## Hnrnpul1 – Heterogeneous nuclear ribonucleoprotein U-like protein 1 in Mus musculus (entries 1 to 212 of 425)

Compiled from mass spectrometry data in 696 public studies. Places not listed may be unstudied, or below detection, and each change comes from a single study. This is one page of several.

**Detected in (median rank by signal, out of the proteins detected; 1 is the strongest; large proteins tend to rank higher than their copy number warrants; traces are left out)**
  induced regulatory T cells [rank 37 of 3800 (1 study)]
  round spermatids [rank 320 of 6100 (2 studies, 210 to 440)]
  forebrain [rank 390 of 7600 (1 study)]
  bone marrow inflammatory monocytes [rank 370 of 6700 (1 study)]
  spleen B cells [rank 350 of 5900 (2 studies, 330 to 370)]
  forebrain excitatory neurons [rank 330 of 4700 (1 study)]
  naive CD4+ T cells [rank 300 of 3500 (4 studies, 110 to 560)]
  calvarial osteoblasts [rank 370 of 4800 (1 study)]
  dendritic cells [rank 130 of 560 (1 study)]
  spinal cord stem cell cultures [rank 380 of 4900 (1 study)]
  bone marrow pro/pre-B cells [rank 360 of 4200 (1 study)]
  embryo head [rank 480 of 7400 (1 study)]
  ovary [rank 470 of 6900 (2 studies, 97 to 840)]
  microglia [rank 440 of 6000 (9 studies, middle half 220 to 720)]
  MH22a cells [rank 460 of 6300 (1 study)]
  lung neutrophils [rank 390 of 4000 (2 studies, 370 to 400)]
  circle of Willis [rank 390 of 4000 (1 study)]
  dentate gyrus granule cell layer [rank 380 of 3700 (1 study)]
  spinal cord macrophages [rank 580 of 8400 (1 study)]
  lymph node T cells [rank 530 of 7000 (1 study)]
  preMegE bone marrow progenitors [rank 430 of 4200 (1 study)]
  Th2 cells [rank 590 of 7200 (2 studies, 310 to 880)]
  B cells [rank 550 of 6000 (3 studies, 310 to 600)]
  naive CD8+ T cells [rank 490 of 4700 (2 studies, 440 to 540)]
  testis [rank 500 of 4800 (10 studies, middle half 420 to 730)]
  cone photoreceptors [rank 240 of 1100 (1 study)]
  bone marrow neutrophils [rank 460 of 4000 (3 studies, 430 to 520)]
  CD4+ T cells [rank 580 of 6100 (9 studies, middle half 490 to 630)]
  blood basophils [rank 460 of 3700 (1 study)]
  marginal zone B cells [rank 540 of 4900 (1 study)]
  splenic marginal zone B cells [rank 540 of 4900 (1 study)]
  cancer-associated fibroblasts [rank 580 of 5500 (1 study)]
  lineage-negative bone marrow cells [rank 490 of 4000 (1 study)]
  liver sinusoidal endothelial cells [rank 630 of 6500 (1 study)]
  cortical GFP-negative cells [rank 490 of 3900 (2 studies, 350 to 640)]
  preCFU-E bone marrow progenitors [rank 530 of 4400 (1 study)]
  bone marrow monocytes [rank 510 of 4100 (1 study)]
  activated CD4+ T cells [rank 540 of 4600 (2 studies, 360 to 730)]
  alveolar type 2 cells [rank 490 of 3700 (1 study)]
  natural killer cells [rank 570 of 4600 (2 studies, 390 to 740)]
  T cells [rank 600 of 5100 (4 studies, 410 to 730)]
  colon epithelium (Mus musculus with Citrobacter rodentium) [rank 680 of 6300 (1 study)]
  glomerular endothelial cells [rank 540 of 4000 (1 study)]
  preosteoclasts [rank 650 of 5600 (1 study)]
  AML cells [rank 660 of 5600 (1 study)]
  mesangial cells [rank 520 of 3500 (1 study)]
  activated splenocytes [rank 630 of 5000 (1 study)]
  activated B cells [rank 790 of 7800 (2 studies, 740 to 840)]
  rod photoreceptors [rank 300 of 1100 (1 study)]
  colon (Mus musculus with Citrobacter rodentium) [rank 640 of 4700 (1 study)]
  liver endothelial cells [rank 600 of 4100 (1 study)]
  retinal progenitor cells [rank 640 of 4700 (1 study)]
  blood progenitor cells [rank 860 of 8300 (1 study)]
  neural retina [rank 750 of 6200 (2 studies, 700 to 800)]
  spleen T cells [rank 550 of 3300 (1 study)]
  cortical neurons (Mus musculus with West Nile virus) [rank 680 of 4800 (1 study)]
  glomeruli [rank 980 of 9700 (1 study)]
  cortical thymic epithelial cells [rank 540 of 2900 (1 study)]
  CD8+ T cells [rank 810 of 6500 (15 studies, middle half 560 to 990)]
  cytotoxic T cells [rank 820 of 6600 (5 studies, 760 to 990)]
  hematopoietic stem cells [rank 400 of 1500 (3 studies, 360 to 1500)]
  ML-1 cells [rank 860 of 7000 (1 study)]
  splenic red pulp macrophages [rank 830 of 6400 (1 study)]
  thymus [rank 930 of 7800 (3 studies, 480 to 1100)]
  T-cell blasts [rank 680 of 4100 (1 study)]
  spermatocytes [rank 900 of 7000 (1 study)]
  spermatogonia [rank 830 of 5900 (2 studies, 770 to 900)]
  spinal cord neural stem cells [rank 810 of 5400 (1 study)]
  podocytes [rank 820 of 5500 (2 studies, 630 to 1000)]
  leukemia stem cells [rank 870 of 6100 (2 studies, 640 to 1100)]
  spleen [rank 890 of 6300 (12 studies, middle half 620 to 1100)]
  AML12 cells [rank 730 of 4100 (3 studies, 700 to 2000)]
  posterior presomitic mesoderm [rank 980 of 7400 (1 study)]
  neural stem cells [rank 700 of 3700 (4 studies, 580 to 1300)]
  MutuDC cells [rank 930 of 6400 (1 study)]
  splenic CD4+ T cells [rank 480 of 1700 (1 study)]
  neocortex [rank 840 of 5100 (1 study)]
  cultured microglia [rank 1000 of 7000 (1 study)]
  blood myeloid cells [rank 930 of 6000 (1 study)]
  anterior presomitic mesoderm [rank 1100 of 7500 (1 study)]
  peritoneal mast cells [rank 840 of 4700 (1 study)]
  peritoneal exudate cells [rank 850 of 4700 (1 study)]
  fibroblasts [rank 980 of 6400 (2 studies, 890 to 1100)]
  macrophages [rank 910 of 5500 (2 studies, 730 to 1100)]
  somites [rank 1100 of 7500 (1 study)]
  γδT17 cells [rank 1000 of 6100 (1 study)]
  Hoxb8-FL cells [rank 670 of 2600 (1 study)]
  hepatoma cells [rank 1200 of 8600 (1 study)]
  tenocytes [rank 1100 of 6200 (1 study)]
  lung tumor [rank 950 of 5000 (2 studies, 420 to 1500)]
  muscle stem cells [rank 1000 of 5900 (2 studies)]
  brain endothelial cells [rank 890 of 4300 (5 studies, 320 to 1900)]
  diaphragm [rank 1100 of 6100 (1 study)]
  head [rank 1000 of 5800 (1 study)]
  reprogrammed hepatocytes [rank 850 of 3800 (1 study)]
  kidney glomerulus [rank 1300 of 8800 (1 study)]
  cardiac outflow tract [rank 1100 of 6200 (1 study)]
  mast cells [rank 1100 of 6600 (1 study)]
  primary myoblasts [rank 1000 of 5000 (2 studies, 990 to 1000)]
  pre-B cells [rank 780 of 3000 (2 studies, 750 to 810)]
  B16 cells [rank 1100 of 5600 (1 study)]
  osteoclasts [rank 840 of 3400 (1 study)]
  Th17 cells [rank 980 of 4600 (2 studies, 900 to 1100)]
  bEnd.3 cells [rank 1100 of 5300 (2 studies)]
  bone marrow [rank 970 of 4400 (4 studies, 560 to 1600)]
  LSK hematopoietic stem and progenitor cells [rank 570 of 1500 (1 study)]
  dorsal root ganglion macrophages [rank 630 of 1900 (1 study)]
  astrocytes [rank 1200 of 6800 (2 studies, 1000 to 1400)]
  trachea [rank 530 of 1300 (1 study)]
  KP-1 cells [rank 890 of 3600 (1 study)]
  gastruloids [rank 1100 of 5000 (1 study)]
  alveolar macrophages [rank 940 of 4000 (1 study)]
  cortical neurons [rank 1100 of 5200 (8 studies, middle half 750 to 1600)]
  retina [rank 920 of 3800 (14 studies, middle half 740 to 1100)]
  peritoneal macrophages [rank 1200 of 6800 (1 study)]
  lung adenocarcinoma cells [rank 1100 of 5500 (1 study)]
  hepatocellular carcinoma tumor [rank 510 of 1100 (1 study)]
  pancreatic islets [rank 1200 of 5900 (5 studies, 880 to 1400)]
  pluripotent stem cells [rank 1300 of 7000 (1 study)]
  cortical cultures (Mus musculus with Human alphaherpesvirus 1) [rank 1000 of 4100 (1 study)]
  hippocampal CA pyramidal cell layer [rank 960 of 3800 (1 study)]
  distal colon [rank 1200 of 6000 (1 study)]
  Ba/F3 cells [rank 1100 of 4900 (3 studies, 900 to 1300)]
  Hoxb8-derived macrophages [rank 1200 of 5100 (2 studies, 880 to 1400)]
  intestinal organoids [rank 1100 of 4600 (3 studies, 910 to 1500)]
  ileum [rank 1000 of 3800 (2 studies, 830 to 1200)]
  kidney medullary cells [rank 1100 of 4200 (1 study)]
  skin fibroblasts [rank 1200 of 5400 (1 study)]
  LLC cells [rank 1200 of 5500 (1 study)]
  KPK cells [rank 990 of 3700 (1 study)]
  B16-F10 cells [rank 1400 of 7400 (1 study)]
  primary neurons [rank 1600 of 9200 (1 study)]
  proximal colon [rank 1300 of 5900 (1 study)]
  epididymal white adipose tissue [rank 1200 of 5500 (4 studies, 1100 to 2200)]
  hematopoietic progenitor cells [rank 1400 of 6600 (1 study)]
  synovial fluid [rank 750 of 2000 (1 study)]
  inhibitory forebrain neurons [rank 1000 of 3800 (1 study)]
  lung [rank 1300 of 5700 (19 studies, middle half 1000 to 1800)]
  IMG microglial cells [rank 1500 of 7700 (2 studies, 1200 to 1800)]
  small cell lung cancer cells [rank 1300 of 5700 (1 study)]
  Paneth cells (Mus musculus with Salmonella enterica) [rank 1200 of 4600 (1 study)]
  embryonic stem cells [rank 1300 of 5000 (23 studies, middle half 1200 to 1600)]
  monocytic MDSCs [rank 780 of 1900 (1 study)]
  Y1 cells [rank 1100 of 3400 (1 study)]
  Paneth cells [rank 1200 of 4600 (1 study)]
  RAW264.7 cells [rank 1300 of 5100 (4 studies, 880 to 1900)]
  embryonic cerebral cortex [rank 1400 of 6200 (2 studies, 910 to 1900)]
  thoracic aorta [rank 1600 of 7900 (1 study)]
  lung fibroblasts [rank 1500 of 7100 (1 study)]
  cortical cultures [rank 1200 of 4200 (1 study)]
  glomerulus [rank 1200 of 4200 (5 studies, 700 to 2200)]
  iKras PDAC cells [rank 1400 of 5100 (1 study)]
  neural progenitor cells [rank 1300 of 4600 (2 studies, 860 to 1700)]
  bone marrow-derived macrophages [rank 1400 of 5100 (11 studies, middle half 890 to 1700)]
  heart left ventricle [rank 1300 of 4600 (4 studies, 1200 to 1900)]
  EpH4 cells [rank 820 of 1800 (1 study)]
  gonadal white adipocytes [rank 1700 of 7600 (1 study)]
  colon epithelial cells [rank 1300 of 4700 (5 studies, 760 to 2000)]
  stomach [rank 1700 of 7700 (3 studies, 1400 to 2700)]
  lymph node fibroblastic reticular cells [rank 1000 of 2800 (1 study)]
  MEF cells [rank 1400 of 5100 (1 study)]
  Hoxb8-derived neutrophils [rank 1200 of 3900 (1 study)]
  J774A.1 cells [rank 1500 of 5900 (1 study)]
  neuroblastoma tumor [rank 1800 of 8200 (2 studies, 1400 to 2300)]
  embryo [rank 1600 of 5700 (1 study)]
  embryonic fibroblasts [rank 1500 of 5000 (25 studies, middle half 1100 to 1800)]
  jejunum [rank 1500 of 5400 (3 studies, 1200 to 2000)]
  Hoxb8 progenitor cells [rank 1500 of 4800 (1 study)]
  pancreatic epithelial cells [rank 1500 of 5400 (1 study)]
  CGR8 cells [rank 1600 of 6000 (1 study)]
  cecum [rank 1400 of 4200 (1 study)]
  dentate gyrus [rank 1500 of 4700 (1 study)]
  GT1-7 cells [rank 1300 of 3700 (1 study)]
  MPC3 cells [rank 1100 of 2500 (1 study)]
  muscle satellite cells [rank 1100 of 2700 (1 study)]
  intestine [rank 1700 of 6000 (4 studies, 670 to 2800)]
  ear dermis [rank 960 of 2000 (1 study)]
  calvaria [rank 1500 of 4600 (1 study)]
  cerebellum [rank 1300 of 3600 (11 studies, middle half 1100 to 1500)]
  E0771 cells [rank 1700 of 6000 (1 study)]
  forearm bone [rank 1700 of 6400 (1 study)]
  mammary tumor cells [rank 1100 of 2800 (2 studies, 820 to 1500)]
  nucleus pulposus [rank 1400 of 4300 (1 study)]
  dorsal root ganglion [rank 2000 of 8800 (2 studies, 1800 to 2300)]
  large intestine [rank 1900 of 7300 (1 study)]
  cerebral cortex [rank 1600 of 5000 (13 studies, middle half 1500 to 2200)]
  NIH-3T3 cells [rank 1500 of 4900 (7 studies, 670 to 2300)]
  intestinal epithelial cells [rank 1900 of 7300 (1 study)]
  cortical astrocytes [rank 1800 of 6500 (1 study)]
  thalamus [rank 2100 of 8800 (1 study)]
  TtT/GF cells [rank 990 of 2000 (1 study)]
  liver-recruited macrophages [rank 1500 of 4600 (1 study)]
  Hepa 1-6 cells [rank 1800 of 6100 (2 studies, 650 to 2900)]
  RAW264.7 cells (Mus musculus with Streptococcus suis) [rank 1200 of 2800 (1 study)]
  paw skin [rank 1900 of 6900 (2 studies, 1800 to 1900)]
  immortalized macrophages [rank 1600 of 4900 (1 study)]
  sublingual gland [rank 1400 of 3900 (1 study)]
  tail tendon [rank 1100 of 2300 (1 study)]
  immortalized bone marrow-derived macrophages [rank 1500 of 4400 (5 studies, 920 to 1800)]
  left atrium [rank 1700 of 5300 (2 studies, 1500 to 1900)]
  back skin [rank 1400 of 3600 (1 study)]
  back skin dermis [rank 1000 of 1900 (1 study)]
  NCU10K cells [rank 1400 of 3600 (1 study)]
  hippocampal neurons [rank 2000 of 7300 (2 studies, 1700 to 2300)]
  bone marrow-derived dendritic cells [rank 1300 of 2900 (2 studies, 950 to 1600)]
  C2C12 myoblasts [rank 970 of 1700 (1 study)]
  kidney [rank 1700 of 5200 (23 studies, middle half 1400 to 2100)]
  LM3 cells [rank 1800 of 5800 (1 study)]
  CT26 cells [rank 1100 of 2100 (1 study)]
  MIN6 cells [rank 1800 of 5600 (2 studies, 1200 to 2300)]
  activated T cells [rank 1100 of 2300 (1 study)]
  pelvis [rank 1800 of 6100 (1 study)]